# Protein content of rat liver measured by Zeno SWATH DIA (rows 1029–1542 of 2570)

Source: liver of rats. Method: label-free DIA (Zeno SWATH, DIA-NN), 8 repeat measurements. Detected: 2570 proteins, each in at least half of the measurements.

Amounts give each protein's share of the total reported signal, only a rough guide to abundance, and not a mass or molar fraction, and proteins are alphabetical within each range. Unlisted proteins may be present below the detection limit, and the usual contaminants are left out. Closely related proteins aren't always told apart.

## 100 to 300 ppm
gene	name
Acot12	Acetyl-coenzyme A thioesterase
Acot8	Acyl-coenzyme A thioesterase 8
Ambp	Protein AMBP
Arfgap2	ADP-ribosylation factor GTPase-activating protein 2
Col1a2	Collagen alpha-2(I) chain
Dnm2	Dynamin-2
Dpysl2	Dihydropyrimidinase-related protein 2
Eif3i	Eukaryotic translation initiation factor 3 subunit I
Entpd5	Ectonucleoside triphosphate diphosphohydrolase 5
Fdft1	Squalene synthase
Hexb	Beta-hexosaminidase subunit beta
Jup	Junction plakoglobin
Kng1	Kininogen-1
Lss	Lanosterol synthase
Macrod1	ADP-ribose glycohydrolase MACROD1
Ndufb1	NADH dehydrogenase [ubiquinone] 1 beta subcomplex subunit 1
Nmt1	Glycylpeptide N-tetradecanoyltransferase 1
Nudt5	ADP-sugar pyrophosphatase
Pitpna	Phosphatidylinositol transfer protein alpha isoform
Pmpcb	Mitochondrial-processing peptidase subunit beta
Rars1	Arginine--tRNA ligase, cytoplasmic
Samm50	Sorting and assembly machinery component 50 homolog
Slc26a1	Sulfate anion transporter 1
Snu13	NHP2-like protein 1
Sumo2	Small ubiquitin-related modifier 2
Tfam	Transcription factor A, mitochondrial
Vwa5a	von Willebrand factor A domain-containing protein 5A

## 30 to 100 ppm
gene_name	description
A1cf	APOBEC1 complementation factor
Abcb11	Bile salt export pump
Abcb7	Iron-sulfur clusters transporter ABCB7, mitochondrial
Abcc2	ATP-binding cassette sub-family C member 2
Abcf1	ATP-binding cassette sub-family F member 1
Acaca	Acetyl-CoA carboxylase 1
Acp2	Lysosomal acid phosphatase
Acsl3	Fatty acid CoA ligase Acsl3
Acsl4	Long-chain-fatty-acid--CoA ligase 4
Acsm2	Acyl-coenzyme A synthetase ACSM2, mitochondrial
Acsm3	Acyl-coenzyme A synthetase ACSM3, mitochondrial
Actr1a	Alpha-centractin
Acy3	N-acyl-aromatic-L-amino acid amidohydrolase (carboxylate-forming)
Adrm1	Proteasomal ubiquitin receptor ADRM1
Ag2	Uncharacterized protein C11orf96 homolog
Agt	Angiotensinogen
Ahcyl1	S-adenosylhomocysteine hydrolase-like protein 1
Aif1	Allograft inflammatory factor 1
Aimp2	Aminoacyl tRNA synthase complex-interacting multifunctional protein 2
Akap1	A-kinase anchor protein 1, mitochondrial
Akr1b1	Aldo-keto reductase family 1 member B1
Akr1b7	Aldo-keto reductase family 1 member B7
Akr1c15	Aldo-keto reductase family 1 member C15
Alcam	CD166 antigen
Aldh16a1	Aldehyde dehydrogenase family 16 member A1
Aldh1a3	Retinaldehyde dehydrogenase 3
Aldh3b1	Aldehyde dehydrogenase family 3 member B1
Ampd2	AMP deaminase 2
Ank3	Ankyrin-3
Anxa1	Annexin A1
Anxa2	Annexin A2
Anxa4	Annexin A4
Ap1m1	AP-1 complex subunit mu-1
Arf4	ADP-ribosylation factor 4
Arfgap3	ADP-ribosylation factor GTPase-activating protein 3
Arl1	ADP-ribosylation factor-like protein 1
Arl6ip5	PRA1 family protein 3
Arl8b	ADP-ribosylation factor-like protein 8B
Arpc1b	Actin-related protein 2/3 complex subunit 1B
Arpc5l	Actin-related protein 2/3 complex subunit 5-like protein
Arpp19	cAMP-regulated phosphoprotein 19
Arsb	Arylsulfatase B
Asah1	Acid ceramidase
Asgr2	Asialoglycoprotein receptor 2
Asns	Asparagine synthetase [glutamine-hydrolyzing]
Aspg	60 kDa lysophospholipase
Asrgl1	Isoaspartyl peptidase/L-asparaginase
Atad1	Outer mitochondrial transmembrane helix translocase
Atg3	Ubiquitin-like-conjugating enzyme ATG3
Atl3	Atlastin-3
Atp1b1	Sodium/potassium-transporting ATPase subunit beta-1
Atp6v1b2	V-type proton ATPase subunit B, brain isoform
Atp6v1e1	V-type proton ATPase subunit E 1
Atp6v1f	V-type proton ATPase subunit F
B0BNC9	Quinone oxidoreductase-like protein 2
Bag6	Large proline-rich protein BAG6
Banf1	Barrier-to-autointegration factor
Bet1	BET1 homolog
Bgn	Biglycan
Bid	BH3-interacting domain death agonist
Blvra	Biliverdin reductase A
Bpnt1	3'(2'),5'-bisphosphate nucleotidase 1
Bzw1	eIF5-mimic protein 2
C4	Complement C4
C9	Complement component C9
Ca5a	Carbonic anhydrase 5A, mitochondrial
Capn2	Calpain-2 catalytic subunit
Capns1	Calpain small subunit 1
Capza1	F-actin-capping protein subunit alpha-1
Casp3	Caspase-3
Casp6	Caspase-6
Cbr1	Carbonyl reductase [NADPH] 1
Cc2d1a	Coiled-coil and C2 domain-containing protein 1A
Ccdc47	PAT complex subunit CCDC47
Ccs	Copper chaperone for superoxide dismutase
Cd14	Monocyte differentiation antigen CD14
Cd2ap	CD2-associated protein
Cd36	Platelet glycoprotein 4
Cdh2	Cadherin-2
Celf1	CUGBP Elav-like family member 1
Chchd6	MICOS complex subunit Mic25
Chid1	Chitinase domain-containing protein 1
Chmp3	Charged multivesicular body protein 3
Chordc1	Cysteine and histidine-rich domain-containing protein 1
Chpt1	Cholinephosphotransferase 1
Clic1	Chloride intracellular channel protein 1
Clip1	CAP-Gly domain-containing linker protein 1
Clpb	Mitochondrial disaggregase
Clu	Clusterin
Cnbp	CCHC-type zinc finger nucleic acid binding protein
Cnrip1	CB1 cannabinoid receptor-interacting protein 1
Cntn4	Contactin-4
Copg1	Coatomer subunit gamma-1
Cops2	COP9 signalosome complex subunit 2
Cops4	COP9 signalosome complex subunit 4
Cops8	COP9 signalosome complex subunit 8
Coq3	Ubiquinone biosynthesis O-methyltransferase, mitochondrial
Coq6	Ubiquinone biosynthesis monooxygenase COQ6, mitochondrial
Cox6a1	Cytochrome c oxidase subunit 6A1, mitochondrial
Cpd	Carboxypeptidase D
Cpne9	Copine-9
Cr1l	Complement component receptor 1-like protein
Creb1	Cyclic AMP-responsive element-binding protein 1
Creld1	Protein disulfide isomerase Creld1
Crk	Adapter molecule crk
Crkl	Crk-like protein
Cryl1	Lambda-crystallin homolog
Crym	Ketimine reductase mu-crystallin
Csde1	Cold shock domain-containing protein E1
Csk	Tyrosine-protein kinase CSK
Csnk2a1	Casein kinase II subunit alpha
Csnk2b	Casein kinase II subunit beta
Ctbs	Di-N-acetylchitobiase
Ctnnb1	Catenin beta-1
Ctsh	Pro-cathepsin H
Ctsz	Cathepsin Z
Cxadr	Coxsackievirus and adenovirus receptor homolog
Cyb5b	Cytochrome b5 type B
Cyp2a2	Cytochrome P450 2A2
Cyp2d10	Cytochrome P450 2D10
Cyp3a9	Cytochrome P450 3A9
Cyp4a10	Cytochrome P450 4A10
Cyp4v2	Cytochrome P450 4V2
Czib	CXXC motif containing zinc binding protein
Dbnl	Drebrin-like protein
Dcakd	Dephospho-CoA kinase domain-containing protein
Ddx4	Probable ATP-dependent RNA helicase DDX4
Derpc	Decreased expression in renal and prostate cancer protein
Dhcr24	Delta(24)-sterol reductase
Dhodh	Dihydroorotate dehydrogenase (quinone), mitochondrial
Dkc1	H/ACA ribonucleoprotein complex subunit DKC1
Dlg1	Disks large homolog 1
Dnaja2	DnaJ homolog subfamily A member 2
Dnajc8	DnaJ homolog subfamily C member 8
Dnm1l	Dynamin-1-like protein
Dnm3	Dynamin-3
Dnph1	5-hydroxymethyl-dUMP N-hydrolase
Dync1i2	Cytoplasmic dynein 1 intermediate chain 2
Echdc1	Ethylmalonyl-CoA decarboxylase
Ecm1	Extracellular matrix protein 1
Edf1	Endothelial differentiation-related factor 1
Efhd2	EF-hand domain-containing protein D2
Ehd2	EH domain-containing protein 2
Eif3b	Eukaryotic translation initiation factor 3 subunit B
Eif3e	Eukaryotic translation initiation factor 3 subunit E
Eif3g	Eukaryotic translation initiation factor 3 subunit G
Eif3h	Eukaryotic translation initiation factor 3 subunit H
Eif4a3	Eukaryotic initiation factor 4A-III
Eif4h	Eukaryotic translation initiation factor 4H
Eif5b	Eukaryotic translation initiation factor 5B
Emc2	ER membrane protein complex subunit 2
Emc8	ER membrane protein complex subunit 8
Eml2	Echinoderm microtubule-associated protein-like 2
Enpep	Glutamyl aminopeptidase
Enpp1	Ectonucleotide pyrophosphatase/phosphodiesterase family member 1
Enpp3	Ectonucleotide pyrophosphatase/phosphodiesterase family member 3
Epn1	Epsin-1
Erap1	Endoplasmic reticulum aminopeptidase 1
Erbb2	Receptor tyrosine-protein kinase erbB-2
Ero1a	ERO1-like protein alpha
Esyt1	Extended synaptotagmin-1
Ezr	Ezrin
F11r	Junctional adhesion molecule A
Fads2	Acyl-CoA 6-desaturase
Faf2	FAS-associated factor 2
Farsa	Phenylalanine--tRNA ligase alpha subunit
Fbxo7	F-box only protein 7
Fcgrt	IgG receptor FcRn large subunit p51
Fis1	Mitochondrial fission 1 protein
Fkbp8	Peptidyl-prolyl cis-trans isomerase FKBP8
Fmod	Fibromodulin
Fubp1	Far upstream element-binding protein 1
Fxn	Frataxin, mitochondrial
Fxr1	RNA-binding protein FXR1
Galk2	N-acetylgalactosamine kinase
Galt	Galactose-1-phosphate uridylyltransferase
Gar1	H/ACA ribonucleoprotein complex subunit 1
Gch1	GTP cyclohydrolase 1
Gchfr	GTP cyclohydrolase 1 feedback regulatory protein
Gck	Hexokinase-4
Gfm1	Elongation factor G, mitochondrial
Gfpt1	Glutamine--fructose-6-phosphate aminotransferase [isomerizing] 1
Gls2	Glutaminase liver isoform, mitochondrial
Gmfb	Glia maturation factor beta
Gmfg	Glia maturation factor gamma
Gmppa	Mannose-1-phosphate guanylyltransferase regulatory subunit alpha
Gmps	GMP synthase [glutamine-hydrolyzing]
Gna11	Guanine nucleotide-binding protein subunit alpha-11
Gnaq	Guanine nucleotide-binding protein G(q) subunit alpha
Gnas	Guanine nucleotide-binding protein G(s) subunit alpha isoforms short
Gnb3	Guanine nucleotide-binding protein G(I)/G(S)/G(T) subunit beta-3
Gpd2	Glycerol-3-phosphate dehydrogenase, mitochondrial
Gps1	COP9 signalosome complex subunit 1
Gpx3	Glutathione peroxidase 3
Gsn	Gelsolin
Gstm5	Glutathione S-transferase Mu 5
Gtf2i	General transcription factor II-I
Gyg1	Glycogenin-1
Gys2	Glycogen [starch] synthase, liver
H1-1	Histone H1.1
Hapln2	Hyaluronan and proteoglycan link protein 2
Hbs1l	HBS1-like protein
Herc4	Probable E3 ubiquitin-protein ligase HERC4
Hexa	Beta-hexosaminidase subunit alpha
Hmbs	Porphobilinogen deaminase
Hmox2	Heme oxygenase 2
Hp1bp3	Heterochromatin protein 1-binding protein 3
Hras	GTPase HRas
Hsbp1	Heat shock factor-binding protein 1
Hsd17b6	17-beta-hydroxysteroid dehydrogenase type 6
Hspa13	Heat shock 70 kDa protein 13
Hspa1a/Hspa1b	Heat shock 70 kDa protein 1A
Hspb8	Heat shock protein beta-8
Icam1	Intercellular adhesion molecule 1
Ide	Insulin-degrading enzyme
Idi1	Isopentenyl-diphosphate Delta-isomerase 1
Ido2	Indoleamine 2,3-dioxygenase 2
Ifi30	Gamma-interferon-inducible lysosomal thiol reductase
ifitm3	Interferon-induced transmembrane protein 3
Igf1	Insulin-like growth factor 1
Igg-2a	Ig gamma-2A chain C region
Ilf3	Interleukin enhancer-binding factor 3
Ilk	Scaffold protein ILK
Impa1	Inositol monophosphatase 1
Impdh2	Inosine-5'-monophosphate dehydrogenase 2
Iqsec3	IQ motif and SEC7 domain-containing protein 3
Irgm	Immunity-related GTPase family M protein
Itga1	Integrin alpha-1
Itgb3	Integrin beta-3
Itpr2	Inositol 1,4,5-trisphosphate-gated calcium channel ITPR2
Kalrn	Kalirin
Kif5b	Kinesin-1 heavy chain
Lamtor1	Ragulator complex protein LAMTOR1
Lancl1	Glutathione S-transferase LANCL1
Lgals2	Galectin-2
Lgals3	Galectin-3
Lgals9	Galectin-9
Lgmn	Legumain
Lin7a	Protein lin-7 homolog A
Lin7c	Protein lin-7 homolog C
Lipa	Lysosomal acid lipase/cholesteryl ester hydrolase
Lpcat3	Lysophospholipid acyltransferase 5
Lsr	Lipolysis-stimulated lipoprotein receptor
Lta4h	Leukotriene A-4 hydrolase
Lum	Lumican
Lyn	Tyrosine-protein kinase Lyn
Lyz1	Lysozyme C-1
Lzic	Protein LZIC
Magt1	Dolichyl-diphosphooligosaccharide--protein glycosyltransferase subunit MAGT1
Man2a1	Alpha-mannosidase 2
Map1a	Microtubule-associated protein 1A
Map2k1	Dual specificity mitogen-activated protein kinase kinase 1
Mapk1	Mitogen-activated protein kinase 1
Mapk3	Mitogen-activated protein kinase 3
Matr3	Matrin-3
Mavs	Mitochondrial antiviral-signaling protein
Mbl1	Mannose-binding protein A
Mbnl2	Muscleblind-like protein 2
Mesd	LRP chaperone MESD
Mgll	Monoglyceride lipase
Mink1	Misshapen-like kinase 1
Mri1	Methylthioribose-1-phosphate isomerase
Mrpl37	Large ribosomal subunit protein mL37
Mrpl38	Large ribosomal subunit protein mL38
Mvd	Diphosphomevalonate decarboxylase
Mvk	Mevalonate kinase
Myh10	Myosin-10
Myo1b	Unconventional myosin-Ib
Myo1c	Unconventional myosin-Ic
Myo1d	Unconventional myosin-Id
Naaa	N-acylethanolamine-hydrolyzing acid amidase
Naga	Alpha-N-acetylgalactosaminidase
Napa	Alpha-soluble NSF attachment protein
Naprt	Nicotinate phosphoribosyltransferase
Nasp	Nuclear autoantigenic sperm protein
Nat1	Arylamine N-acetyltransferase 1
Nat8b	N-acetyltransferase 8B
Ncln	BOS complex subunit NCLN
Ndufa11	NADH dehydrogenase [ubiquinone] 1 alpha subcomplex subunit 11
Ndufa5	NADH dehydrogenase [ubiquinone] 1 alpha subcomplex subunit 5
Ndufv3	NADH dehydrogenase [ubiquinone] flavoprotein 3, mitochondrial
Necap1	Adaptin ear-binding coat-associated protein 1
Nedd4	E3 ubiquitin-protein ligase NEDD4
Nfs1	Cysteine desulfurase
Nherf2	Na(+)/H(+) exchange regulatory cofactor NHE-RF2
Nid1	Nidogen-1
Nln	Neurolysin, mitochondrial
Nme1	Nucleoside diphosphate kinase A
Nmral1	NmrA-like family domain-containing protein 1
Nop58	Nucleolar protein 58
Nostrin	Nostrin
Nploc4	Nuclear protein localization protein 4 homolog
Nqo2	Ribosyldihydronicotinamide dehydrogenase [quinone]
Nras	GTPase NRas
Nsf	Vesicle-fusing ATPase
Nudcd2	NudC domain-containing protein 2
Nudt19	Acyl-coenzyme A diphosphatase NUDT19
Numb	Protein numb homolog
Nup85	Nuclear pore complex protein Nup85
Nxpe4	NXPE family member 4
Os9	Protein OS-9
Ostf1	Osteoclast-stimulating factor 1
P01836	Ig kappa chain C region, A allele
P16391	RT1 class I histocompatibility antigen, AA alpha chain
Pabpn1l	Embryonic polyadenylate-binding protein 2
Pacsin2	Protein kinase C and casein kinase substrate in neurons 2 protein
Pafah1b1	Platelet-activating factor acetylhydrolase IB subunit alpha
Pafah1b2	Platelet-activating factor acetylhydrolase IB subunit alpha2
Pak2	Serine/threonine-protein kinase PAK 2
Palmd	Palmdelphin
Parp1	Poly [ADP-ribose] polymerase 1
Parva	Alpha-parvin
Pcmt1	Protein-L-isoaspartate(D-aspartate) O-methyltransferase
Pcna	Proliferating cell nuclear antigen
Pcnp	PEST proteolytic signal-containing nuclear protein
Pcyox1	Prenylcysteine oxidase 1
Pdcd6	Programmed cell death protein 6
Pdk2	[Pyruvate dehydrogenase (acetyl-transferring)] kinase isozyme 2, mitochondrial
Pdlim5	PDZ and LIM domain protein 5
Pepd	Xaa-Pro dipeptidase
Pex14	Peroxisomal membrane protein PEX14
Pex19	Peroxisomal biogenesis factor 19
Pf4	Platelet factor 4
Pfkl	ATP-dependent 6-phosphofructokinase, liver type
Pgp	Glycerol-3-phosphate phosphatase
Pgpep1	Pyroglutamyl-peptidase 1
Phkg1	Phosphorylase b kinase gamma catalytic chain, skeletal muscle/heart isoform
Pi4ka	Phosphatidylinositol 4-kinase alpha
Picalm	Phosphatidylinositol-binding clathrin assembly protein
Pir	Pirin
Plaa	Phospholipase A-2-activating protein
Plgrkt	Plasminogen receptor (KT)
Plpp3	Phospholipid phosphatase 3
Ppat	Amidophosphoribosyltransferase
Ppm1b	Protein phosphatase 1B
Ppp1ca	Serine/threonine-protein phosphatase PP1-alpha catalytic subunit
Ppp1cb	Serine/threonine-protein phosphatase PP1-beta catalytic subunit
Ppp1r7	Protein phosphatase 1 regulatory subunit 7
Ppp3ca	Protein phosphatase 3 catalytic subunit alpha
Pqbp1	Polyglutamine-binding protein 1
Preb	Guanine nucleotide-exchange factor SEC12
Prelp	Prolargin
Prep	Prolyl endopeptidase
Prkaa2	5'-AMP-activated protein kinase catalytic subunit alpha-2
Prkag1	5'-AMP-activated protein kinase subunit gamma-1
Prorp	Mitochondrial ribonuclease P catalytic subunit
Prpsap1	Phosphoribosyl pyrophosphate synthase-associated protein 1
Prpsap2	Phosphoribosyl pyrophosphate synthase-associated protein 2
Psmb10	Proteasome subunit beta type-10
Psmb3	Proteasome subunit beta type-3
Psmb5	Proteasome subunit beta type-5
Ptpmt1	Phosphatidylglycerophosphatase and protein-tyrosine phosphatase 1
Ptpn6	Tyrosine-protein phosphatase non-receptor type 6
Puf60	Poly(U)-binding-splicing factor PUF60
Pura	Transcriptional activator protein Pur-alpha
Purb	Transcriptional regulator protein Pur-beta
Pycr3	Pyrroline-5-carboxylate reductase 3
Q642A4	UPF0598 protein C8orf82 homolog
Qars1	Glutamine--tRNA ligase
Rab14	Ras-related protein Rab-14
Rab1b	Ras-related protein Rab-1B
Rab2a	Ras-related protein Rab-2A
Rab34	Ras-related protein Rab-34
Rab9a	Ras-related protein Rab-9A
Rabggta	Geranylgeranyl transferase type-2 subunit alpha
Rap1a	Ras-related protein Rap-1A
Rbbp9	Serine hydrolase RBBP9
Rbm8a	RNA-binding protein 8A
Rbmxl1	RNA binding motif protein, X-linked-like-1
Rmdn1	Regulator of microtubule dynamics protein 1
Rmdn3	Regulator of microtubule dynamics protein 3
Rnpep	Aminopeptidase B
Rnps1	RNA-binding protein with serine-rich domain 1
Rplp1	Large ribosomal subunit protein P1
Rras	Ras-related protein R-Ras
RT1-Db1	Rano class II histocompatibility antigen, D-1 beta chain
Rtn3	Reticulon-3
Rtn4	Reticulon-4
Ruvbl1	RuvB-like 1
Sacm1l	Phosphatidylinositol-3-phosphatase SAC1
Safb	Scaffold attachment factor B1
Sbds	Ribosome maturation protein SBDS
Scarb2	Lysosome membrane protein 2
Scpep1	Retinoid-inducible serine carboxypeptidase
Sds	L-serine dehydratase/L-threonine deaminase
Sec11a	Signal peptidase complex catalytic subunit SEC11A
Sec16b	Protein transport protein Sec16B
Sec61a1	Protein transport protein Sec61 subunit alpha isoform 1
Sel1l	Protein sel-1 homolog 1
Septin12	Septin-12
Septin9	Septin-9
Serpina3m	Serine protease inhibitor A3M
Serpina3n	Serine protease inhibitor A3N
Serping1	Plasma protease C1 inhibitor
Shfl	Shiftless antiviral inhibitor of ribosomal frameshifting protein homolog
Siae	Sialate O-acetylesterase
Skic8	Superkiller complex protein 8
Slc16a1	Monocarboxylate transporter 1
Slc22a1	Solute carrier family 22 member 1
Slc27a1	Long-chain fatty acid transport protein 1
Slc30a1	Proton-coupled zinc antiporter SLC30A1
Slc4a1	Band 3 anion transport protein
Slco1a1	Solute carrier organic anion transporter family member 1A1
Slco1a4	Solute carrier organic anion transporter family member 1A4
Slco1b2	Solute carrier organic anion transporter family member 1B2
Snrnp200	U5 small nuclear ribonucleoprotein 200 kDa helicase
Snrpb	Small nuclear ribonucleoprotein-associated protein B
Snx1	Sorting nexin-1
Snx27	Sorting nexin-27
Snx5	Sorting nexin-5
Soat2	Sterol O-acyltransferase 2
Spryd4	SPRY domain-containing protein 4
Sqle	Squalene monooxygenase
Srp54	Signal recognition particle subunit SRP54
Srr	Serine racemase
Srsf6	Serine/arginine-rich splicing factor 6
Ssb	Lupus La protein homolog
St6gal1	Beta-galactoside alpha-2,6-sialyltransferase 1
Steap3	Metalloreductase STEAP3
Stim1	Stromal interaction molecule 1
Stmn1	Stathmin
Stoml2	Stomatin-like protein 2, mitochondrial
Strap	Serine-threonine kinase receptor-associated protein
Sts	Steryl-sulfatase
Stx12	Syntaxin-12
Stx17	Syntaxin-17
Sub1	Activated RNA polymerase II transcriptional coactivator p15
Sugt1	Protein SGT1 homolog
Sult1c2	Sulfotransferase 1C2
Sumo1	Small ubiquitin-related modifier 1
Surf1	Surfeit locus protein 1
Tcea1	Transcription elongation factor A protein 1
Tfrc	Transferrin receptor protein 1
Thnsl2	Threonine synthase-like 2
Thop1	Thimet oligopeptidase
Thrap3	Thyroid hormone receptor-associated protein 3
Thrsp	Thyroid hormone-inducible hepatic protein
Timm10	Mitochondrial import inner membrane translocase subunit Tim10
Timm8b	Mitochondrial import inner membrane translocase subunit Tim8 B
Tjp1	Tight junction protein ZO-1
Tm9sf2	Transmembrane 9 superfamily member 2
Tm9sf4	Transmembrane 9 superfamily member 4
Tmed7	Transmembrane emp24 domain-containing protein 7
Tmem109	Voltage-gated monoatomic cation channel TMEM109
Tmem126a	Transmembrane protein 126A
Tmem214	Transmembrane protein 214
Tmpo	Lamina-associated polypeptide 2, isoform beta
Tmsb4x	Thymosin beta-4
Tomm22	Mitochondrial import receptor subunit TOM22 homolog
Top1	DNA topoisomerase 1
Tor1aip1	Torsin-1A-interacting protein 1
Tor1aip2	Torsin-1A-interacting protein 2
Tpd52l2	Tumor protein D54
Tpmt	Thiopurine S-methyltransferase
Tpp2	Tripeptidyl-peptidase 2
Tra2b	Transformer-2 protein homolog beta
Trappc3	Trafficking protein particle complex subunit 3
Trim28	Transcription intermediary factor 1-beta
Ttgn1	Trans-Golgi network integral membrane protein TGN38
Twf1	Twinfilin-1
Uba5	Ubiquitin-like modifier-activating enzyme 5
Ube2d2b	Ubiquitin-conjugating enzyme E2 D2B
Ube2z	Ubiquitin-conjugating enzyme E2 Z
Ubxn1	UBX domain-containing protein 1
Uchl3	Ubiquitin carboxyl-terminal hydrolase isozyme L3
Ufd1	Ubiquitin recognition factor in ER-associated degradation protein 1
Uqcc2	Ubiquinol-cytochrome-c reductase complex assembly factor 2
Urod	Uroporphyrinogen decarboxylase
Usp2	Ubiquitin carboxyl-terminal hydrolase 2
Usp7	Ubiquitin carboxyl-terminal hydrolase 7
Vamp3	Vesicle-associated membrane protein 3
Vamp8	Vesicle-associated membrane protein 8
Vcpip1	Deubiquitinating protein VCPIP1
Vps25	Vacuolar protein-sorting-associated protein 25
Vps29	Vacuolar protein sorting-associated protein 29
Vps33b	Vacuolar protein sorting-associated protein 33B
Vps36	Vacuolar protein-sorting-associated protein 36
Wars1	Tryptophan--tRNA ligase, cytoplasmic
Washc2	WASH complex subunit 2
Wasl	Actin nucleation-promoting factor WASL
Xpnpep1	Xaa-Pro aminopeptidase 1
Xpo1	Exportin-1
Yap1	Transcriptional coactivator YAP1
Yipf4	Protein YIPF4
Ywhah	14-3-3 protein eta
Zfand2b	AN1-type zinc finger protein 2B
Zwint	Outer kinetochore KNL1 complex subunit ZWINT